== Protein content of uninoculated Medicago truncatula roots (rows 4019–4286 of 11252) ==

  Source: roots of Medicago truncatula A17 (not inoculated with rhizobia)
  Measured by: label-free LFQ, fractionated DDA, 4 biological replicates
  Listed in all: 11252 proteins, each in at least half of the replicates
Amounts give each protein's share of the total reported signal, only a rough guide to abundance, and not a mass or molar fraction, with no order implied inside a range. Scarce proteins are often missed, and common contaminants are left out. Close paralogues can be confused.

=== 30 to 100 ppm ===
  11405306 Guanine nucleotide exchange factor, putative
  11405926 Lipid transfer protein
  11406538 Peroxidase
  11407876 Protein DETOXIFICATION
  11407961 Nucleoside diphosphate kinase
  11408117 Putative transcription factor WD40-like family
  11408119 MAP kinase kinase kinase-like protein
  11408166 FMP32-like protein
  11408694 AT-hook motif nuclear-localized protein
  11409629 GTP-binding elongation factor Tu family protein
  11410090 Putative soyasapogenol B glucuronide galactosyltransferase
  11410113 Putative soyasapogenol B glucuronide galactosyltransferase
  11410601 Acyl-CoA thioesterase, putative
  11410953 Ubiquinol oxidase
  11411058 Lethal leaf-spot protein, putative
  11411353 Heat shock transcription factor A8
  11411357 Adenylyl cyclase
  11411364 Beta-galactosidase
  11411729 Outer arm dynein light chain 1
  11412114 Arogenate dehydratase
  11412282 B3 domain transcription factor VRN1-like protein
  11413020 Eukaryotic translation initiation factor 4E
  11413224 Uncharacterized protein
  11413349 Octicosapeptide/phox/Bem1p (PB1) domain protein
  11414027 Gamma-glutamyltranspeptidase
  11414606 1-O-acylglucose:anthocyanin acyltransferase
  11415562 Conserved oligomeric Golgi complex subunit 6
  11416403 Cyclin T1
  11416513 MLP3.11 protein
  11417147 Membrane-anchored ubiquitin-fold protein
  11417975 Putative cytokinin 7-beta-glucosyltransferase
  11418015 Receptor-like serine/threonine-protein kinase
  11418386 2OG-Fe(II) oxygenase family oxidoreductase
  11418835 3,4-dihydroxy-2-butanone 4-phosphate synthase
  11418913 DEAD-box ATP-dependent RNA helicase
  11419198 Defective in exine formation protein
  11419319 Kunitz type trypsin inhibitor / miraculin
  11419658 Pre-mRNA-splicing factor cwc24
  11420043 Phosducin-like protein
  11420050 Glycosyltransferase
  11421182 Acetolactate synthase
  11421211 Putative Dim1 family, thioredoxin-like protein
  11421760 Glycoprotein family protein
  11422205 2-oxoglutarate-dependent dioxygenase
  11422261 RNA-binding (RRM/RBD/RNP motif) family protein
  11422499 NBS-LRR type disease resistance protein
  11423074 Ca(2+)-dependent nuclease-like protein
  11423570 Alkaline phytoceramidase (APHC)
  11423855 Cytidine/deoxycytidylate deaminase family protein
  11424088 Serine/Threonine kinase family protein
  11424145 BAG domain-containing protein
  11424317 Disease resistance protein (TIR-NBS-LRR class)
  11424466 Enoyl-(Acyl carrier) reductase
  11424542 Polyketide cyclase/dehydrase and lipid transporter
  11425121 Importin beta-4
  11425141 U3 small nucleolar RNA-associated-like protein
  11425771 Putative 5-nucleotidase
  11426383 Pectate lyase
  11426392 Pre-mRNA processing protein PRP39, putative
  11427259 Elongation factor P (EF-P), putative
  11427483 E3 ubiquitin-protein ligase
  11427516 Calcium-dependent lipid-binding (CaLB domain) family protein
  11427740 Equilibrative nucleoside transporter 6
  11428999 Homotetrameric cytidine deaminase
  11429118 CAZy family GT29 glycosyltransferase
  11429451 Lipoxygenase
  11429631 Drug resistance transporter-like ABC domain protein
  11430551 Endo-beta-mannosidase-like mannosylglycoprotein
  11431027 Thioredoxin-like protein
  11431305 Phosphoribosylglycinamide formyltransferase
  11431538 AIG2-like (Avirulence induced protein) family protein
  11431815 Putative transcription factor WD40-like family
  11432675 GDSL-like lipase/acylhydrolase
  11433210 Glutamate dehydrogenase
  11433250 Alpha/beta fold hydrolase
  11433389 Putative THO complex, subunit 5 protein
  11433912 LRR receptor-like kinase family protein
  11434046 Midasin
  11435352 OPI10-like protein
  11435669 Ubiquitinyl hydrolase 1
  11435670 Flavonoid O-methyltransferase-like protein
  11435824 Plant/T31B5-30 protein
  11436580 DnaJ-class molecular chaperone
  11436719 ER membrane protein complex subunit-like protein, putative
  11436943 Putative HAD-like domain-containing protein
  11437418 GC-rich sequence DNA-binding factor, putative
  11437941 Gamma-tubulin complex component
  11438183 Adenylate cyclase
  11438687 Putative small GTPase superfamily, P-loop containing nucleoside triphosphate hydrolase
  11438771 Esterase/lipase/thioesterase
  11439662 Putative soyasapogenol B glucuronide galactosyltransferase
  11439678 3-oxo-delta(4,5)-steroid 5-beta-reductase-like protein
  11439930 Putative WEB family protein
  11440468 PfkB family carbohydrate kinase
  11440817 Putative Galactose-binding domain-containing protein
  11441160 Oligosaccharyltransferase complex subunit OSTC-like protein
  11441289 Hexosyltransferase
  11441433 Annexin
  11441578 Putative cucumisin
  11441838 Ngg1 interacting factor-like 1 binding protein
  11442426 PPR containing plant protein
  11442457 DNA-directed RNA polymerase I, II
  11442482 LRR receptor-like kinase
  11443804 Autophagy-related protein
  11443965 Annexin
  11443981 Flowering time control FY-like protein
  11444078 Flavin-containing monooxygenase
  11444205 Chromatin remodeling factor, putative
  11444654 Glycerol-3-phosphate dehydrogenase
  11445312 Phototropin-2 protein
  11445976 PPR containing plant-like protein
  11446074 Transmembrane protein, putative
  11446164 DUF642 family protein
  11446253 Low molecular weight tyrosine-phosphatase, putative
  25479424 Ubiquitin-like modifier-activating enzyme ATG7
  25480982 Putative nucleoid-associated protein YbaB/EbfC family
  25481870 C2H2-type zinc finger protein
  25482114 Plant/F18O14-17 protein
  25482569 Putative alpha,alpha-trehalose-phosphate synthase (UDP-forming), Trehalose-phosphatase
  25482656 Armadillo/beta-catenin-like repeat protein
  25483401 Putative small GTPase superfamily, P-loop containing nucleoside triphosphate hydrolase
  25483859 Calmodulin-binding family protein
  25484079 Phosphatidic acid phosphohydrolase
  25484292 Kinesin light chain, putative
  25484389 Cyclopropane-fatty-acyl-phospholipid synthase
  25484573 Ubiquitin carboxyl-terminal hydrolase
  25484795 Receptor-like kinase in in flowers protein
  25486214 Pyridoxal phosphate homeostasis protein
  25486298 Glycolipid transfer protein
  25486489 Putative RNA polymerase-associated protein Ctr9
  25486918 Defective in cullin neddylation protein
  25487489 Plant/K8E10-2 protein
  25487531 Peptidyl-prolyl cis-trans isomerase, putative
  25487635 Epoxide hydrolase-like protein
  25488138 Flowering-promoting factor-like protein
  25488303 Calmodulin-binding protein
  25488305 Transmembrane protein, putative
  25489677 Serine/Threonine-kinase SAPK1-like protein
  25490008 Endo-1,4-beta-xylanase A-like protein
  25490148 Cytoplasmic-like arginine-tRNA ligase
  25491195 Putative shikimate O-hydroxycinnamoyltransferase
  25491273 Defective in cullin neddylation protein
  25491343 Cytochrome C oxidase subunit 5b
  25493207 Fiber protein Fb34
  25493281 Hyccin protein
  25493542 Putative lysosomal Pro-Xaa carboxypeptidase
  25493573 Receptor-like kinase plant
  25493693 Cytochrome P450 family 71 protein
  25493859 Plant calmodulin-binding-like protein
  25494087 Putative acetyltransferase A, auxiliary subunit
  25494236 CwfJ family protein/zinc finger (CCCH-type) family protein
  25495036 Phosphate-responsive 1 family protein
  25495191 Clasp amino-terminal protein
  25495411 Feronia receptor-like kinase
  25495542 Plant/F16B3-5 protein
  25495909 S-acyltransferase
  25496047 Putative mitochondrial carrier protein
  25496956 Coiled-coil vesicle tethering protein, putative
  25497457 Palmitoyl protein thioesterase family protein
  25497596 COBRA-like protein
  25498259 Endoplasmic reticulum transmembrane protein
  25499018 Putative S-adenosyl-L-methionine-dependent methyltransferase
  25499275 Nucleolar RNA-binding Nop10p-like protein
  25499283 Glutathione gamma-glutamylcysteinyltransferase 1
  25499788 Lipid transfer protein
  25499980 RHOMBOID-like protein
  25500064 50S ribosomal protein L4, bacterial/organelle protein
  25500393 Putative ubiquitin-conjugating enzyme/RWD
  25500441 Transmembrane protein, putative
  25500636 GRF1-interacting factor-like protein
  25500891 LRR receptor-like kinase
  25501292 Potassium transporter
  25501756 Glutamate-rich WD repeat protein
  25502484 Putative SOUL heme-binding protein
  A0A072TMZ2 Purine transporter, putative
  A0A072TNL6 Phospholipase D alpha 1
  A0A072TT19 Flavonol synthase/flavanone 3-hydroxylase
  A0A072TTF9 Transmembrane protein, putative
  A0A072TV71 Putative Sec8 exocyst complex component specific domain-containing protein
  A0A072TVJ2 Putative microbial collagenase
  A0A072U207 Bacteriochlorophyll synthase, putative
  A0A072U6L1 Translation initiation factor eIF-2B delta subunit
  A0A072UDY4 Heavy metal-associated domain protein
  A0A072UEX7 Neutral alpha-glucosidase
  A0A072ULD6 Putative nucleotide-binding alpha-beta plait domain, thiamine diphosphate-binding protein
  A0A072UP94 Global transcription factor group protein
  A0A072UQ33 Filament-like plant protein
  A0A072UTH1 Disease resistance protein (CC-NBS-LRR class) family protein
  A0A072UZ41 S1/P1 nuclease family protein
  A0A072V0F7 Ureidoglycine aminohydrolase
  A0A072V4T4 Glycoside hydrolase family 1 protein
  A0A072V606 LRR receptor-like kinase family protein
  A0A072VB81 Vacuolar protein sorting-associated protein
  A0A072VEH2 Tyrosine kinase family protein
  A0A072VH38 DUF7798 domain-containing protein
  A0A072VHA7 Putative calycin
  A0A072VPF5 Alpha/beta fold hydrolase
  aos Allene oxide synthase
  B7FMU5 Peptidyl-prolyl cis-trans isomerase
  CDPK1 Calcium-dependent kinase
  G7IB50 Nuclear pore complex protein Nup85
  G7IG53 Heavy metal ATPase transporter
  G7IGJ1 Cation-chloride cotransporter
  G7IS12 Putative Rab-GTPase-TBC domain-containing protein
  G7J3W3 Putative molybdenum cofactor sulfurtransferase
  G7J4X7 Putative DNA polymerase III, clamp loader complex, gamma/delta/delta subunit
  G7J667 Putative peroxiredoxin
  G7J6B7 NAD(P)-binding rossmann-fold protein
  G7J7F3 PP2A regulatory subunit TAP46-like protein
  G7J8S4 Cystatin domain-containing protein
  G7J951 Reticulon-like protein
  G7JBR8 Putative syntaxin-5, Sly1p-binding domain-containing protein
  G7JE66 Putative transcription factor WD40-like family
  G7JHR8 Putative mitochondrial biogenesis protein AIM24
  G7JJ71 Peroxidase
  G7JLE1 Purple acid phosphatase
  G7JR69 Putative mitochondrial brown fat uncoupling protein
  G7JTG2 1-O-acylglucose:anthocyanin acyltransferase
  G7JV55 Putative cysteine alpha-hairpin motif superfamily
  G7JWZ8 Plant nuclear matrix protein
  G7JZJ2 NAD(P)H dehydrogenase B2
  G7K3U1 Molybdenum cofactor biosynthesis protein MoaC
  G7K853 Pleckstrin-like (PH) and lipid-binding START domain protein
  G7K9T6 50S ribosomal L9-like protein
  G7KA58 Putative CRAL-TRIO lipid binding domain, CRAL/TRIO domain-containing protein
  G7KDL5 Sugar porter (SP) family MFS transporter
  G7KDV9 Haloacid dehalogenase-like hydrolase domain protein
  G7KHG7 Molybdopterin molybdenumtransferase
  G7KSA9 Importin-like protein
  G7KTB1 Putative trafficking protein particle complex subunit 2
  G7KX95 Alpha-mannosidase
  G7L0K8 Ion channel regulatory protein UNC-93
  G7L6P1 Proline iminopeptidase-like protein
  G7L9X4 K+-H+ exchange-like protein
  G7LEX7 Glycosylphosphatidylinositol anchor attachment-like protein
  G7LGK5 NRAMP metal ion transporter 6
  G7LI85 Casein kinase I-like protein
  I3SIK3 Kynurenine formamidase-like protein
  I3T2A5 Vacuolar ATPase assembly protein VMA22
  MTR_0082s0040 NADH-ubiquinone oxidoreductase chain 3
  MTR_1g030265 GDSL-like lipase/acylhydrolase
  MTR_1g044155 AT hook motif DNA-binding family protein
  MTR_1g081710 Armadillo/beta-catenin-like repeat protein
  MTR_2g012810 LisH and RanBPM domain protein
  MTR_2g022600 NAD(P)-binding rossmann-fold protein
  MTR_2g023290 F0F1 ATP synthase subunit gamma
  MTR_2g034040 Phytochrome protein B
  MTR_2g096370 ATP synthase 6 kDa subunit
  MTR_3g067815 Putative XS domain-containing protein
  MTR_3g115450 Niemann-pick C1-like protein
  MTR_3g118520 N-acetylglucosaminyltransferase I
  MTR_4g005900 RNA recognition motif
  MTR_4g015420 Cyanogenic beta-glucosidase, putative
  MTR_4g062090 E3 UFM1-protein ligase-like protein
  MTR_4g074920 p-loop nucleoside triphosphate hydrolase superfamily protein
  MTR_4g128690 Flavonoid 3-O-glucosyltransferase
  MTR_5g012620 Protein transport protein sec16
  MTR_5g069050 Fructose-bisphosphate aldolase
  MTR_5g089300 Pre-mRNA branch site p14-like protein
  MTR_6g033165 Potassium transporter
  MTR_6g081810 Protein DETOXIFICATION
  MTR_8g005980 Cytoplasmic-like malate dehydrogenase
  MTR_8g023510 Lectin 1
  MTR_8g032020 NAD(P)-binding rossmann-fold protein
  MTR_8g105355 PPR domain protein
  NF-YB4 Class 2 transcription repressor NC2, beta subunit
  NF-YC1 Nuclear transcription factor Y protein
  petA Cytochrome f